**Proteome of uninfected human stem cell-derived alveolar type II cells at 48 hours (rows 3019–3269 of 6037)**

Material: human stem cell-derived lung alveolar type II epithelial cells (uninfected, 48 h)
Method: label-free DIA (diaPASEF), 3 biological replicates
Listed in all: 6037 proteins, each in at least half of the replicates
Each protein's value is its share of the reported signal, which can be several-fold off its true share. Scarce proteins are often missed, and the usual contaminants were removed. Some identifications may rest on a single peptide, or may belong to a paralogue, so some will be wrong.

Rank	Symbol	Description	Matched species	Amount (ppm)
3019	ARID3A	AT-rich interactive domain-containing protein 3A	Homo sapiens	37
3020	MMAA	Methylmalonic aciduria type A protein, mitochondrial	Homo sapiens	37
3021	CHID1	Chitinase domain-containing protein 1	Homo sapiens	37
3022	MARCHF5	E3 ubiquitin-protein ligase MARCHF5	Homo sapiens	37
3023	EXOC7	Exocyst complex component 7	Homo sapiens	37
3024	PLEKHF2	Pleckstrin homology domain-containing family F member 2	Homo sapiens	37
3025	RRAGC	Ras-related GTP-binding protein C	Homo sapiens	37
3026	FDX2	Ferredoxin-2, mitochondrial	Homo sapiens	37
3027	VPS33A	Vacuolar protein sorting-associated protein 33A	Homo sapiens	37
3028	USP24	Ubiquitin carboxyl-terminal hydrolase 24	Homo sapiens	37
3029	SLAIN2	SLAIN motif-containing protein 2	Homo sapiens	37
3030	EML4	Echinoderm microtubule-associated protein-like 4	Homo sapiens	37
3031	MFN1	Mitofusin-1	Homo sapiens	37
3032	UTP15	U3 small nucleolar RNA-associated protein 15 homolog	Homo sapiens	37
3033	DDX19B	ATP-dependent RNA helicase DDX19B	Homo sapiens	37
3034	NOL10	Nucleolar protein 10	Homo sapiens	37
3035	RAB11FIP1	Rab11 family-interacting protein 1	Homo sapiens	37
3036	PFKM	ATP-dependent 6-phosphofructokinase, muscle type	Homo sapiens	37
3037	MGAT2	Alpha-1,6-mannosyl-glycoprotein 2-beta-N-acetylglucosaminyltransferase	Homo sapiens	36
3038	ADSL	Adenylosuccinate lyase	Homo sapiens	36
3039	ARFGAP2	ADP-ribosylation factor GTPase-activating protein 2	Homo sapiens	36
3040	PDPR	Pyruvate dehydrogenase phosphatase regulatory subunit, mitochondrial	Homo sapiens	36
3041	ATP6V0A2	V-type proton ATPase 116 kDa subunit a 2	Homo sapiens	36
3042	GLCE	D-glucuronyl C5-epimerase	Homo sapiens	36
3043	PIGX	GPI alpha-1,4-mannosyltransferase I, stabilizing subunit	Homo sapiens	36
3044	TRUB1	Pseudouridylate synthase TRUB1	Homo sapiens	36
3045	LPCAT3	Lysophospholipid acyltransferase 5	Homo sapiens	36
3046	LANCL2	LanC-like protein 2	Homo sapiens	36
3047	ELMO2	Engulfment and cell motility protein 2	Homo sapiens	36
3048	MTRES1	Mitochondrial transcription rescue factor 1	Homo sapiens	36
3049	LARP7	La-related protein 7	Homo sapiens	36
3050	TPBG	Trophoblast glycoprotein	Homo sapiens	36
3051	PAF1	RNA polymerase II-associated factor 1 homolog	Homo sapiens	36
3052	ZPR1	Zinc finger protein ZPR1	Homo sapiens	36
3053	PLCG1	1-phosphatidylinositol 4,5-bisphosphate phosphodiesterase gamma-1	Homo sapiens	36
3054	CHMP4A	Charged multivesicular body protein 4a	Homo sapiens	36
3055	DDX51	ATP-dependent RNA helicase DDX51	Homo sapiens	36
3056	POLR2I	DNA-directed RNA polymerase II subunit RPB9	Homo sapiens	36
3057	NOA1	Nitric oxide-associated protein 1	Homo sapiens	36
3058	ARID3B	AT-rich interactive domain-containing protein 3B	Homo sapiens	36
3059	PAWR	PRKC apoptosis WT1 regulator protein	Homo sapiens	36
3060	FUNDC2	FUN14 domain-containing protein 2	Homo sapiens	36
3061	THOC1	THO complex subunit 1	Homo sapiens	36
3062	PKN2	Serine/threonine-protein kinase N2	Homo sapiens	36
3063	MAN1A1	Mannosyl-oligosaccharide 1,2-alpha-mannosidase IA	Homo sapiens	36
3064	NDUFAF1	Complex I intermediate-associated protein 30, mitochondrial	Homo sapiens	36
3065	NEFH	Neurofilament heavy polypeptide	Homo sapiens	36
3066	SMARCB1	SWI/SNF-related matrix-associated actin-dependent regulator of chromatin subfamily B member 1	Homo sapiens	36
3067	TP53I11	Tumor protein p53-inducible protein 11	Homo sapiens	36
3068	COPS7B	COP9 signalosome complex subunit 7b	Homo sapiens	36
3069	CD46	Membrane cofactor protein	Homo sapiens	36
3070	PRSS1/PRSS2/PRSS3P2	Serine protease 1	Homo sapiens	36
3071	BCAP29	B-cell receptor-associated protein 29	Homo sapiens	36
3072	KIF1A	Kinesin-like protein KIF1A	Homo sapiens	36
3073	NUP153	Nuclear pore complex protein Nup153	Homo sapiens	36
3074	GART	Trifunctional purine biosynthetic protein adenosine-3	Homo sapiens	36
3075	MCTS1	Malignant T-cell-amplified sequence 1	Homo sapiens	36
3076	KALRN	Kalirin	Homo sapiens	36
3077	POP1	Ribonucleases P/MRP protein subunit POP1	Homo sapiens	36
3078	SFTPD	Pulmonary surfactant-associated protein D	Homo sapiens	36
3079	RRP8	Ribosomal RNA-processing protein 8	Homo sapiens	36
3080	BLOC1S1	Biogenesis of lysosome-related organelles complex 1 subunit 1	Homo sapiens	36
3081	PPP2CB	Serine/threonine-protein phosphatase 2A catalytic subunit beta isoform	Homo sapiens	36
3082	MRPS34	Small ribosomal subunit protein mS34	Homo sapiens	36
3083	BPNT2	Golgi-resident adenosine 3',5'-bisphosphate 3'-phosphatase	Homo sapiens	36
3084	USP8	Ubiquitin carboxyl-terminal hydrolase 8	Homo sapiens	36
3085	NUDT3	Diphosphoinositol polyphosphate phosphohydrolase 1	Homo sapiens	36
3086	TMEM214	Transmembrane protein 214	Homo sapiens	36
3087	NDUFAF5	Arginine-hydroxylase NDUFAF5, mitochondrial	Homo sapiens	36
3088	NOP14	Nucleolar protein 14	Homo sapiens	36
3089	MBD1	Methyl-CpG-binding domain protein 1	Homo sapiens	36
3090	TBC1D24	TBC1 domain family member 24	Homo sapiens	36
3091	CDK11B	Cyclin-dependent kinase 11B	Homo sapiens	35
3092	YAP1	Transcriptional coactivator YAP1	Homo sapiens	35
3093	EMG1	Ribosomal RNA small subunit methyltransferase NEP1	Homo sapiens	35
3094	IFI30	Gamma-interferon-inducible lysosomal thiol reductase	Homo sapiens	35
3095	EXOSC5	Exosome complex component RRP46	Homo sapiens	35
3096	CDC34	Ubiquitin-conjugating enzyme E2 R1	Homo sapiens	35
3097	PEF1	Peflin	Homo sapiens	35
3098	PALS1	Protein PALS1	Homo sapiens	35
3099	COASY	Bifunctional coenzyme A synthase	Homo sapiens	35
3100	COL4A1	Collagen alpha-1(IV) chain	Homo sapiens	35
3101	ZFP36L1	mRNA decay activator protein ZFP36L1	Homo sapiens	35
3102	RHBDF1	Inactive rhomboid protein 1	Homo sapiens	35
3103	EPB41L1	Band 4.1-like protein 1	Homo sapiens	35
3104	GOSR1	Golgi SNAP receptor complex member 1	Homo sapiens	35
3105	METTL15	12S rRNA N(4)-cytidine methyltransferase METTL15	Homo sapiens	35
3106	POLR2G	DNA-directed RNA polymerase II subunit RPB7	Homo sapiens	35
3107	COPS6	COP9 signalosome complex subunit 6	Homo sapiens	35
3108	PAIP1	Polyadenylate-binding protein-interacting protein 1	Homo sapiens	35
3109	TEX264	Testis-expressed protein 264	Homo sapiens	35
3110	SLC6A8	Sodium- and chloride-dependent creatine transporter 1	Homo sapiens	35
3111	HOMER2	Homer protein homolog 2	Homo sapiens	35
3112	RING1	E3 ubiquitin-protein ligase RING1	Homo sapiens	35
3113	GTF2F2	General transcription factor IIF subunit 2	Homo sapiens	35
3114	CLDN12	Claudin-12	Homo sapiens	35
3115	POLR2M	DNA-directed RNA polymerase II subunit GRINL1A	Homo sapiens	35
3116	LYN	Tyrosine-protein kinase Lyn	Homo sapiens	35
3117	LAMTOR4	Ragulator complex protein LAMTOR4	Homo sapiens	35
3118	NDRG3	Protein NDRG3	Homo sapiens	35
3119	YTHDC1	YTH domain-containing protein 1	Homo sapiens	35
3120	EIF2B5	Translation initiation factor eIF2B subunit epsilon	Homo sapiens	35
3121	PARP4	Protein mono-ADP-ribosyltransferase PARP4	Homo sapiens	35
3122	RDH11	Retinol dehydrogenase 11	Homo sapiens	35
3123	CPSF4	Cleavage and polyadenylation specificity factor subunit 4	Homo sapiens	35
3124	CCDC22	Coiled-coil domain-containing protein 22	Homo sapiens	35
3125	GABARAP	Gamma-aminobutyric acid receptor-associated protein	Homo sapiens	35
3126	HEATR3	HEAT repeat-containing protein 3	Homo sapiens	35
3127	IRF2BP1	Interferon regulatory factor 2-binding protein 1	Homo sapiens	35
3128	SHC1	SHC-transforming protein 1	Homo sapiens	35
3129	AGL	Glycogen debranching enzyme	Homo sapiens	35
3130	TBC1D17	TBC1 domain family member 17	Homo sapiens	35
3131	ACTN2	Alpha-actinin-2	Homo sapiens	35
3132	LAS1L	Ribosomal biogenesis protein LAS1L	Homo sapiens	35
3133	SLC38A10	Solute carrier family 38 member 10	Homo sapiens	35
3134	CORO7	Coronin-7	Homo sapiens	35
3135	AP1S1	AP-1 complex subunit sigma-1A	Homo sapiens	35
3136	TMEM163	Transmembrane protein 163	Homo sapiens	35
3137	PFAS	Phosphoribosylformylglycinamidine synthase	Homo sapiens	35
3138	PRPSAP2	Phosphoribosyl pyrophosphate synthase-associated protein 2	Homo sapiens	35
3139	STS	Steryl-sulfatase	Homo sapiens	35
3140	RNMT	mRNA cap guanine-N(7) methyltransferase	Homo sapiens	34
3141	HIF1AN	Hypoxia-inducible factor 1-alpha inhibitor	Homo sapiens	34
3142	SKP1	S-phase kinase-associated protein 1	Homo sapiens	34
3143	CLUH	Clustered mitochondria protein homolog	Homo sapiens	34
3144	PTGR1	Prostaglandin reductase 1	Homo sapiens	34
3145	PRCP	Lysosomal Pro-X carboxypeptidase	Homo sapiens	34
3146	SUPT4H1	Transcription elongation factor SPT4	Homo sapiens	34
3147	PDLIM5	PDZ and LIM domain protein 5	Homo sapiens	34
3148	RAP1GDS1	Rap1 GTPase-GDP dissociation stimulator 1	Homo sapiens	34
3149	ILK	Scaffold protein ILK	Homo sapiens	34
3150	HMGCS1	Hydroxymethylglutaryl-CoA synthase, cytoplasmic	Homo sapiens	34
3151	CERT1	Ceramide transfer protein	Homo sapiens	34
3152	PRKAG3	5'-AMP-activated protein kinase subunit gamma-3	Homo sapiens	34
3153	BNIP3L	BCL2/adenovirus E1B 19 kDa protein-interacting protein 3-like	Homo sapiens	34
3154	MRPL18	Large ribosomal subunit protein uL18m	Homo sapiens	34
3155	RBM6	RNA-binding protein 6	Homo sapiens	34
3156	CCDC137	Coiled-coil domain-containing protein 137	Homo sapiens	34
3157	MTRF1	Peptide chain release factor 1, mitochondrial	Homo sapiens	34
3158	CA13	Carbonic anhydrase 13	Homo sapiens	34
3159	DHRS7B	Dehydrogenase/reductase SDR family member 7B	Homo sapiens	34
3160	RPP14	Ribonuclease P protein subunit p14	Homo sapiens	34
3161	CD58	Lymphocyte function-associated antigen 3	Homo sapiens	34
3162	NELFCD	Negative elongation factor C/D	Homo sapiens	34
3163	ALDH1A1	Aldehyde dehydrogenase 1A1	Homo sapiens	34
3164	LIG3	DNA ligase 3	Homo sapiens	34
3165	TSNAX	Translin-associated protein X	Homo sapiens	34
3166	ATP6V0C	V-type proton ATPase 16 kDa proteolipid subunit c	Homo sapiens	34
3167	COX19	Cytochrome c oxidase assembly protein COX19	Homo sapiens	34
3168	SCAF8	SR-related and CTD-associated factor 8	Homo sapiens	34
3169	BYSL	Bystin	Homo sapiens	34
3170	ST7	Suppressor of tumorigenicity 7 protein	Homo sapiens	34
3171	DNAJB14	DnaJ homolog subfamily B member 14	Homo sapiens	34
3172	CKM	Creatine kinase M-type	Homo sapiens	34
3173	RAP2A	Ras-related protein Rap-2a	Homo sapiens	34
3174	COMMD6	COMM domain-containing protein 6	Homo sapiens	34
3175	TRAPPC12	Trafficking protein particle complex subunit 12	Homo sapiens	34
3176	ZDHHC13	Palmitoyltransferase ZDHHC13	Homo sapiens	34
3177	ZCCHC10	Zinc finger CCHC domain-containing protein 10	Homo sapiens	34
3178	SKIC8	Superkiller complex protein 8	Homo sapiens	34
3179	GDAP2	Ganglioside-induced differentiation-associated protein 2	Homo sapiens	34
3180	LZIC	Protein LZIC	Homo sapiens	34
3181	DOCK7	Dedicator of cytokinesis protein 7	Homo sapiens	34
3182	PAM	Peptidyl-glycine alpha-amidating monooxygenase	Homo sapiens	34
3183	RFC4	Replication factor C subunit 4	Homo sapiens	34
3184	SRC	Proto-oncogene tyrosine-protein kinase Src	Homo sapiens	34
3185	WASHC2C	WASH complex subunit 2C	Homo sapiens	34
3186	EXOC3	Exocyst complex component 3	Homo sapiens	34
3187	VSNL1	Visinin-like protein 1	Homo sapiens	34
3188	TMEM245	Transmembrane protein 245	Homo sapiens	34
3189	FBN1	Fibrillin-1	Homo sapiens	34
3190	C11orf98	Uncharacterized protein C11orf98	Homo sapiens	34
3191	NRK	Nik-related protein kinase	Homo sapiens	34
3192	EXOSC8	Exosome complex component RRP43	Homo sapiens	34
3193	UNC80	Protein unc-80 homolog	Homo sapiens	34
3194	RFT1	Man(5)GlcNAc(2)-PP-dolichol translocation protein RFT1	Homo sapiens	34
3195	HOOK3	Protein Hook homolog 3	Homo sapiens	34
3196	NT5DC2	5'-nucleotidase domain-containing protein 2	Homo sapiens	33
3197	SUGP2	SURP and G-patch domain-containing protein 2	Homo sapiens	33
3198	LAMA1	Laminin subunit alpha-1	Homo sapiens	33
3199	ODR4	Protein odr-4 homolog	Homo sapiens	33
3200	PIP4K2B	Phosphatidylinositol 5-phosphate 4-kinase type-2 beta	Homo sapiens	33
3201	RBM26	RNA-binding protein 26	Homo sapiens	33
3202	DUOX1	Dual oxidase 1	Homo sapiens	33
3203	PUS7	Pseudouridylate synthase 7 homolog	Homo sapiens	33
3204	ZMYND8	MYND-type zinc finger-containing chromatin reader ZMYND8	Homo sapiens	33
3205	CCDC93	Coiled-coil domain-containing protein 93	Homo sapiens	33
3206	MTNAP1	Mitochondrial nucleoid-associated protein 1	Homo sapiens	33
3207	NOL3	Nucleolar protein 3	Homo sapiens	33
3208	NDUFAF7	Protein arginine methyltransferase NDUFAF7, mitochondrial	Homo sapiens	33
3209	SREK1	Splicing regulatory glutamine/lysine-rich protein 1	Homo sapiens	33
3210	GAMT	Guanidinoacetate N-methyltransferase	Homo sapiens	33
3211	POGLUT3	Protein O-glucosyltransferase 3	Homo sapiens	33
3212	EXOC1	Exocyst complex component 1	Homo sapiens	33
3213	PQBP1	Polyglutamine-binding protein 1	Homo sapiens	33
3214	DDX42	ATP-dependent RNA helicase DDX42	Homo sapiens	33
3215	TCIRG1	V-type proton ATPase 116 kDa subunit a 3	Homo sapiens	33
3216	MTG1	Mitochondrial ribosome-associated GTPase 1	Homo sapiens	33
3217	EMC10	ER membrane protein complex subunit 10	Homo sapiens	33
3218	MRPL3	Large ribosomal subunit protein uL3m	Homo sapiens	33
3219	DOCK1	Dedicator of cytokinesis protein 1	Homo sapiens	33
3220	ANKHD1	Ankyrin repeat and KH domain-containing protein 1	Homo sapiens	33
3221	ARGLU1	Arginine and glutamate-rich protein 1	Homo sapiens	33
3222	ZC3HC1	Zinc finger C3HC-type protein 1	Homo sapiens	33
3223	SPHK2	Sphingosine kinase 2	Homo sapiens	33
3224	NOC2L	Nucleolar complex protein 2 homolog	Homo sapiens	33
3225	FAT1	Protocadherin Fat 1	Homo sapiens	33
3226	PHYHD1	Phytanoyl-CoA dioxygenase domain-containing protein 1	Homo sapiens	33
3227	STK38	Serine/threonine-protein kinase 38	Homo sapiens	33
3228	NOC3L	Nucleolar complex protein 3 homolog	Homo sapiens	33
3229	RABGGTB	Geranylgeranyl transferase type-2 subunit beta	Homo sapiens	33
3230	HS1BP3	HCLS1-binding protein 3	Homo sapiens	33
3231	GTF3C2	General transcription factor 3C polypeptide 2	Homo sapiens	33
3232	DNAJB2	DnaJ homolog subfamily B member 2	Homo sapiens	33
3233	TRAPPC8	Trafficking protein particle complex subunit 8	Homo sapiens	33
3234	GOLGA3	Golgin subfamily A member 3	Homo sapiens	33
3235	IMP4	U3 small nucleolar ribonucleoprotein protein IMP4	Homo sapiens	33
3236	M	Membrane protein	Severe acute respiratory syndrome coronavirus 2	33
3237	DMD	Dystrophin	Homo sapiens	33
3238	BAG5	BAG family molecular chaperone regulator 5	Homo sapiens	33
3239	TOM1L2	TOM1-like protein 2	Homo sapiens	33
3240	ANXA6	Annexin A6	Homo sapiens	33
3241	NPEPL1	Probable aminopeptidase NPEPL1	Homo sapiens	33
3242	NRDC	Nardilysin	Homo sapiens	33
3243	GPATCH8	G patch domain-containing protein 8	Homo sapiens	32
3244	AP3D1	AP-3 complex subunit delta-1	Homo sapiens	32
3245	SNRPB2	U2 small nuclear ribonucleoprotein B''	Homo sapiens	32
3246	RELB	Transcription factor RelB	Homo sapiens	32
3247	DCPS	m7GpppX diphosphatase	Homo sapiens	32
3248	ZDHHC5	Palmitoyltransferase ZDHHC5	Homo sapiens	32
3249	MRPL51	Large ribosomal subunit protein mL51	Homo sapiens	32
3250	RRP15	RRP15-like protein	Homo sapiens	32
3251	TRADD	Tumor necrosis factor receptor type 1-associated DEATH domain protein	Homo sapiens	32
3252	CHCHD5	Coiled-coil-helix-coiled-coil-helix domain-containing protein 5	Homo sapiens	32
3253	DVL2	Segment polarity protein dishevelled homolog DVL-2	Homo sapiens	32
3254	NLE1	Notchless protein homolog 1	Homo sapiens	32
3255	TMEM223	Transmembrane protein 223	Homo sapiens	32
3256	BLMH	Bleomycin hydrolase	Homo sapiens	32
3257	MSTO1	Protein misato homolog 1	Homo sapiens	32
3258	ACTR1B	Beta-centractin	Homo sapiens	32
3259	GATAD2A	Transcriptional repressor p66-alpha	Homo sapiens	32
3260	MRPS18A	Large ribosomal subunit protein mL66	Homo sapiens	32
3261	GSDMD	Gasdermin-D	Homo sapiens	32
3262	CHD4	Chromodomain-helicase-DNA-binding protein 4	Homo sapiens	32
3263	GET4	Golgi to ER traffic protein 4 homolog	Homo sapiens	32
3264	CISD3	CDGSH iron-sulfur domain-containing protein 3, mitochondrial	Homo sapiens	32
3265	RBMS1	RNA-binding motif, single-stranded-interacting protein 1	Homo sapiens	32
3266	SLC1A1	Excitatory amino acid transporter 3	Homo sapiens	32
3267	CRNKL1	Crooked neck-like protein 1	Homo sapiens	32
3268	NGDN	Neuroguidin	Homo sapiens	32
3269	KRAS	GTPase KRas	Homo sapiens	32